## PFK6 – ATP-dependent 6-phosphofructokinase 6 in Arabidopsis thaliana

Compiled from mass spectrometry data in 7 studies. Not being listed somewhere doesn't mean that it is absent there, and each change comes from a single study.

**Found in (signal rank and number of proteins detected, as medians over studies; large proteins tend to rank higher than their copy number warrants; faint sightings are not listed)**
  cultured cells  #1300 of 3500 (1 study)
  cell suspension culture  #2000 of 4800 (1 study)
  root  #2900 of 6600 (3 studies, 2400 to 4200)

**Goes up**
  nitrogen starvation vs control with nitrogen, in atg7 knockout — Arabidopsis thaliana plants — 1.8× (n=4)
  nitrogen starvation vs control with nitrogen, in atg8 nine-gene mutant — Arabidopsis thaliana plants — 1.6× (n=4)

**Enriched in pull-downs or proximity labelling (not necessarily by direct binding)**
  ACINUS-VENUS-TurboID pull-down vs YFP-TurboID control pull-down — anti-GFP pull-downs from nucleus-enriched extracts of 10-day-old Arabidopsis thaliana seedlings — quantified only in ACINUS bait (n=3)